Hsp90 co-chaperone Cdc37 (Cdc37), Mus musculus (entries 1 to 230 of 461)

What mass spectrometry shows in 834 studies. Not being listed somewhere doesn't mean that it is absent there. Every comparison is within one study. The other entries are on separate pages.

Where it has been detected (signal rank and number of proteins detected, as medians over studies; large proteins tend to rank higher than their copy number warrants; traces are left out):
* E0771 cells | rank 200 of 6000 (1 study)
* J774A.1 cells (Mus musculus with Mycobacterium smegmatis) | rank 61 of 430 (1 study)
* cardiac endothelial cells | rank 150 of 2100 (1 study)
* lung adenocarcinoma cells | rank 240 of 5500 (1 study)
* pluripotent stem cells | rank 290 of 7000 (1 study)
* IMG microglial cells | rank 350 of 7700 (2 studies, 310 to 400)
* posterior presomitic mesoderm | rank 380 of 7400 (1 study)
* induced regulatory T cells | rank 290 of 3800 (1 study)
* Hoxb8-FL cells | rank 240 of 2600 (1 study)
* MH22a cells | rank 380 of 6300 (1 study)
* spermatogonia | rank 370 of 5900 (2 studies, 290 to 450)
* Pfa1 cells | rank 310 of 4100 (1 study)
* anterior presomitic mesoderm | rank 440 of 7500 (1 study)
* head | rank 390 of 5800 (1 study)
* NCU10K cells | rank 310 of 3600 (1 study)
* fetal liver HSPCs | rank 320 of 3800 (1 study)
* blood progenitor cells | rank 480 of 8300 (1 study)
* KPK cells | rank 320 of 3700 (1 study)
* lymph node T cells | rank 450 of 7000 (1 study)
* somites | rank 470 of 7500 (1 study)
* tenocytes | rank 440 of 6200 (1 study)
* CGR8 cells | rank 430 of 6000 (1 study)
* Th17 cells | rank 380 of 4600 (2 studies, 260 to 500)
* lung tumor-derived cells | rank 240 of 1800 (1 study)
* Th2 cells | rank 480 of 7200 (2 studies, 160 to 790)
* preCFU-E bone marrow progenitors | rank 380 of 4400 (1 study)
* thymus | rank 510 of 7800 (3 studies, 460 to 720)
* pancreatic cancer organoids | rank 420 of 5100 (1 study)
* immortalized bone marrow-derived macrophages | rank 400 of 4400 (5 studies, 230 to 570)
* activated splenocytes | rank 440 of 5000 (1 study)
* reticulocytes | rank 280 of 2000 (1 study)
* hematopoietic progenitor cells | rank 500 of 6600 (1 study)
* BMA3.1A7 cells | rank 460 of 5500 (1 study)
* skin fibroblasts | rank 470 of 5400 (1 study)
* B16 cells | rank 480 of 5600 (1 study)
* NSC-34 cells | rank 510 of 6300 (1 study)
* LSK hematopoietic stem and progenitor cells | rank 260 of 1500 (1 study)
* preMegE bone marrow progenitors | rank 430 of 4200 (1 study)
* small cell lung cancer cells | rank 500 of 5700 (1 study)
* CD8+ T cells | rank 540 of 6500 (15 studies, middle half 420 to 740)
* Hoxb8-derived macrophages | rank 490 of 5100 (2 studies, 350 to 630)
* BV-2 cells | rank 540 of 6000 (5 studies, 400 to 700)
* cytotoxic T cells | rank 570 of 6600 (5 studies, 450 to 800)
* C2C12 myoblasts | rank 300 of 1700 (1 study)
* midbrain | rank 510 of 5100 (1 study)
* retinal progenitor cells | rank 500 of 4700 (1 study)
* superior mesenteric artery | rank 360 of 2400 (1 study)
* γδT17 cells | rank 570 of 6100 (1 study)
* diaphragm | rank 580 of 6100 (1 study)
* LM3 cells | rank 560 of 5800 (1 study)
* CLU177 cells | rank 480 of 4100 (1 study)
* gastruloids | rank 540 of 5000 (1 study)
* N9 microglia | rank 600 of 6300 (1 study)
* Hoxb8 progenitor cells | rank 520 of 4800 (1 study)
* cultured microglia | rank 640 of 7000 (1 study)
* Hepa 1-6 cells | rank 620 of 6100 (2 studies, 530 to 720)
* J774A.1 cells | rank 450 of 3200 (2 studies, 92 to 810)
* mini-oocytes | rank 620 of 6000 (1 study)
* MC3T3 cells | rank 180 of 480 (1 study)
* peritoneal macrophages | rank 670 of 6800 (1 study)
* pre-B cells | rank 450 of 3000 (2 studies, 420 to 480)
* spleen | rank 650 of 6300 (12 studies, middle half 590 to 870)
* spleen T cells | rank 470 of 3300 (1 study)
* natural killer cells | rank 550 of 4600 (2 studies, 520 to 580)
* neural retina | rank 650 of 6200 (2 studies, 460 to 840)
* LLC cells | rank 610 of 5500 (1 study)
* lung fibroblasts | rank 690 of 7100 (1 study)
* spermatocytes | rank 690 of 7000 (1 study)
* hematopoietic stem cells | rank 320 of 1500 (3 studies, 240 to 2000)
* fibroblasts | rank 670 of 6400 (2 studies, 610 to 730)
* activated CD4+ T cells | rank 570 of 4600 (2 studies, 500 to 640)
* round spermatids | rank 660 of 6100 (2 studies, 620 to 690)
* leukemia stem cells | rank 660 of 6100 (2 studies, 630 to 680)
* hepatoma cells | rank 790 of 8600 (1 study)
* bone marrow neutrophils | rank 540 of 4000 (3 studies, 440 to 1400)
* RAW264.7 cells (Mus musculus with Streptococcus suis) | rank 460 of 2800 (1 study)
* embryonic stem cells | rank 610 of 4900 (26 studies, middle half 470 to 830)
* neocortex | rank 620 of 5100 (1 study)
* bEnd.3 cells | rank 640 of 5300 (2 studies, 630 to 650)
* thoracic aorta | rank 580 of 4400 (2 studies, 350 to 820)
* cortical neurons (Mus musculus with West Nile virus) | rank 610 of 4800 (1 study)
* T cells | rank 630 of 5100 (4 studies, 560 to 960)
* lineage-negative bone marrow cells | rank 570 of 4000 (1 study)
* oocytes and preimplantation embryos | rank 460 of 2600 (1 study)
* activated B cells | rank 790 of 7800 (2 studies, 700 to 890)
* T-cell blasts | rank 580 of 4100 (1 study)
* immortalized macrophages | rank 530 of 3400 (2 studies, 510 to 560)
* CD4+ T cells | rank 710 of 6100 (9 studies, middle half 540 to 840)
* prefrontal cortex | rank 690 of 5600 (4 studies, 470 to 970)
* mast cells | rank 750 of 6600 (1 study)
* macrophages | rank 690 of 5500 (2 studies, 630 to 740)
* cortical astrocytes | rank 580 of 3900 (2 studies, 500 to 660)
* liver sinusoidal endothelial cells | rank 760 of 6500 (1 study)
* embryo | rank 690 of 5400 (2 studies, 330 to 1100)
* ventral tegmental area | rank 540 of 3200 (1 study)
* heart left ventricle | rank 620 of 4200 (5 studies, 380 to 1100)
* RAW264.7 cells | rank 590 of 3800 (6 studies, 330 to 910)
* cancer-associated fibroblasts | rank 710 of 5500 (1 study)
* renal proximal tubule cells | rank 440 of 2000 (1 study)
* bone marrow pro/pre-B cells | rank 630 of 4200 (1 study)
* peritoneal exudate cells | rank 670 of 4700 (1 study)
* CT26 cells | rank 450 of 2100 (1 study)
* neuroblastoma tumor | rank 900 of 8200 (2 studies, 860 to 940)
* activated T cells | rank 470 of 2300 (1 study)
* MutuDC cells | rank 790 of 6400 (1 study)
* B16-F10 cells | rank 850 of 7400 (1 study)
* C2C12 cells | rank 770 of 6100 (2 studies, 760 to 780)
* Ba/F3 cells | rank 700 of 4900 (3 studies, 440 to 740)
* AML12 cells | rank 650 of 4100 (3 studies, 610 to 790)
* embryonic cerebral cortex | rank 800 of 6200 (2 studies, 730 to 880)
* neural stem cells | rank 650 of 4000 (3 studies, 530 to 1300)
* kidney glomerulus | rank 960 of 8800 (1 study)
* kidney medullary cells | rank 670 of 4200 (1 study)
* embryonic fibroblasts | rank 720 of 4800 (26 studies, middle half 490 to 830)
* naive CD8+ T cells | rank 710 of 4700 (2 studies, 400 to 1000)
* paw skin | rank 870 of 6900 (2 studies, 790 to 960)
* spinal cord macrophages | rank 960 of 8400 (1 study)
* muscle satellite cells | rank 550 of 2700 (1 study)
* B cells | rank 820 of 6000 (3 studies, 710 to 1400)
* osteoclasts | rank 620 of 3400 (1 study)
* KP-1 cells | rank 640 of 3600 (1 study)
* monocytic MDSCs | rank 460 of 1900 (1 study)
* frontal cortex | rank 700 of 4200 (3 studies, 660 to 1600)
* naive CD4+ T cells | rank 640 of 3500 (4 studies, 300 to 740)
* NIH-3T3 cells | rank 710 of 4300 (9 studies, middle half 610 to 740)
* cortical cultures | rank 570 of 2700 (2 studies, 240 to 890)
* spleen B cells | rank 850 of 5900 (2 studies, 770 to 920)
* marginal zone B cells | rank 780 of 4900 (1 study)
* splenic marginal zone B cells | rank 790 of 4900 (1 study)
* pericytes | rank 800 of 5000 (1 study)
* bone marrow monocytes | rank 730 of 4100 (1 study)
* lung tumor | rank 810 of 5000 (2 studies, 650 to 970)
* Renca cells | rank 350 of 920 (1 study)
* forebrain | rank 790 of 4700 (2 studies, 760 to 820)
* testis | rank 800 of 4800 (10 studies, middle half 720 to 1200)
* mIMCD-3 cells | rank 830 of 5100 (2 studies, 800 to 850)
* muscle-tendon junction | rank 680 of 3400 (1 study)
* Neuro-2a cells | rank 980 of 6900 (3 studies, 780 to 1800)
* Paneth cells | rank 800 of 4600 (1 study)
* blood basophils | rank 720 of 3700 (1 study)
* stomach | rank 1000 of 7700 (3 studies, 1000 to 1300)
* PMJ2-R cells | rank 230 of 370 (1 study)
* ML-1 cells | rank 1000 of 7000 (1 study)
* calvarial osteoblasts | rank 840 of 4800 (1 study)
* MPC3 cells | rank 610 of 2500 (1 study)
* tendon | rank 730 of 3600 (1 study)
* granulosa cells | rank 680 of 3200 (1 study)
* TtT/GF cells | rank 540 of 2000 (1 study)
* Paneth cells (Mus musculus with Salmonella enterica) | rank 830 of 4600 (1 study)
* preosteoclasts | rank 920 of 5600 (1 study)
* late 1-cell embryo | rank 890 of 5200 (2 studies, 860 to 930)
* lens | rank 690 of 3100 (2 studies, 540 to 830)
* late 2-cell embryo | rank 900 of 5200 (2 studies, 860 to 940)
* abscess interface (Mus musculus with Staphylococcus aureus) | rank 580 of 2200 (1 study)
* striatum | rank 870 of 4900 (10 studies, middle half 810 to 1100)
* corpus callosum | rank 890 of 5100 (2 studies, 530 to 1300)
* kidney abscess (Mus musculus with Staphylococcus aureus) | rank 580 of 2100 (1 study)
* reprogrammed hepatocytes | rank 780 of 3800 (1 study)
* spinal cord | rank 720 of 3300 (6 studies, 370 to 1100)
* lung | rank 930 of 5400 (20 studies, middle half 700 to 1300)
* thalamus | rank 920 of 5200 (2 studies, 830 to 1000)
* microglia | rank 960 of 5600 (10 studies, middle half 860 to 1100)
* RIL-175 cells | rank 560 of 1900 (1 study)
* iKras PDAC cells | rank 920 of 5100 (1 study)
* tail tendon | rank 620 of 2300 (1 study)
* cortical neurons | rank 900 of 4900 (9 studies, middle half 780 to 1400)
* Y1 cells | rank 750 of 3400 (1 study)
* peritoneal mast cells | rank 890 of 4700 (1 study)
* muscle stem cells | rank 990 of 5900 (2 studies, 960 to 1000)
* peripheral nerve | rank 700 of 2900 (1 study)
* primary myoblasts | rank 920 of 5000 (2 studies, 710 to 1100)
* pancreatic cancer cells | rank 1100 of 7100 (1 study)
* MII oocytes | rank 940 of 5200 (3 studies, 660 to 950)
* adipose tissue | rank 1100 of 6500 (1 study)
* blood myeloid cells | rank 1000 of 6000 (1 study)
* ovary | rank 1100 of 6900 (2 studies, 710 to 1500)
* neural progenitor cells | rank 640 of 2400 (3 studies, 480 to 790)
* full-grown oocytes | rank 750 of 3200 (2 studies, 500 to 1000)
* orthotopic ovarian tumor | rank 410 of 930 (1 study)
* germinal vesicle oocytes | rank 820 of 3800 (2 studies, 810 to 840)
* bone marrow-derived macrophages | rank 810 of 3600 (13 studies, middle half 590 to 870)
* hypothalamus | rank 850 of 3900 (9 studies, middle half 730 to 1800)
* right ventricle | rank 940 of 4800 (4 studies, 780 to 1300)
* mammary tumor cells | rank 710 of 2800 (2 studies, 420 to 1000)
* lung neutrophils | rank 860 of 4000 (2 studies, 660 to 1100)
* podocytes | rank 1000 of 5500 (2 studies, 920 to 1100)
* cortical thymic epithelial cells | rank 740 of 2900 (1 study)
* olfactory bulb | rank 830 of 3600 (3 studies, 700 to 1500)
* left atrium | rank 1000 of 5300 (2 studies, 880 to 1100)
* bone marrow-derived dendritic cells | rank 740 of 2900 (2 studies, 510 to 960)
* dorsal root ganglion | rank 1200 of 7900 (3 studies, 1100 to 1200)
* bone marrow | rank 920 of 4400 (4 studies, 770 to 1300)
* right atrium | rank 1000 of 5500 (2 studies, 850 to 1200)
* left ventricle | rank 950 of 4700 (6 studies, 750 to 1500)
* splenic red pulp macrophages | rank 1100 of 6400 (1 study)
* Pfa1 embryonic fibroblasts | rank 610 of 1900 (1 study)
* liver endothelial cells | rank 890 of 4100 (1 study)
* small intestine | rank 1000 of 5200 (3 studies, 410 to 1900)
* 1-cell embryo | rank 630 of 2000 (2 studies, 470 to 790)
* colonic mucus | rank 550 of 1500 (1 study)
* large intestine | rank 1200 of 7300 (1 study)
* cortical cultures (Mus musculus with Human alphaherpesvirus 1) | rank 910 of 4100 (1 study)
* gastric epithelial cells | rank 940 of 4400 (1 study)
* MEF cells | rank 1000 of 5100 (1 study)
* sublingual gland | rank 890 of 3900 (1 study)
* GT1-7 cells | rank 870 of 3700 (1 study)
* pancreatic islets | rank 1100 of 5900 (5 studies, 1000 to 2100)
* brain endothelial cells | rank 940 of 4300 (5 studies, 860 to 1700)
* dentate gyrus | rank 890 of 3800 (2 studies, 660 to 1100)
* splenic CD4+ T cells | rank 600 of 1700 (1 study)
* intestinal organoids | rank 1000 of 4600 (3 studies, 910 to 1000)
* prostate | rank 820 of 3100 (2 studies, 770 to 870)
* hippocampus | rank 970 of 4200 (44 studies, middle half 830 to 1300)
* back skin dermis | rank 650 of 1900 (1 study)
* cone photoreceptors | rank 500 of 1100 (1 study)
* brain | rank 1000 of 4400 (45 studies, middle half 840 to 1300)
* blastocyst | rank 980 of 4200 (5 studies, 760 to 1400)
* brainstem | rank 1100 of 5000 (2 studies, 780 to 1400)
* cerebellum | rank 920 of 3600 (11 studies, middle half 700 to 1100)
* retina | rank 840 of 3000 (16 studies, middle half 740 to 940)
* 3T3-L1 adipocytes | rank 830 of 3000 (1 study)
* sciatic nerve | rank 1100 of 5500 (6 studies, 640 to 1300)
* cortical GFP-negative cells | rank 970 of 3900 (2 studies, 670 to 1300)
* cochlea | rank 560 of 1300 (1 study)
* jejunum | rank 1300 of 6700 (2 studies, 1100 to 1500)
* epididymal white adipose tissue | rank 1200 of 5500 (4 studies, 740 to 1900)
* embryo head | rank 1300 of 7400 (1 study)
* visceral adipose tissue | rank 1200 of 6300 (2 studies, 890 to 1600)
* kidney cortex | rank 660 of 1800 (1 study)
* glomerular endothelial cells | rank 1000 of 4000 (1 study)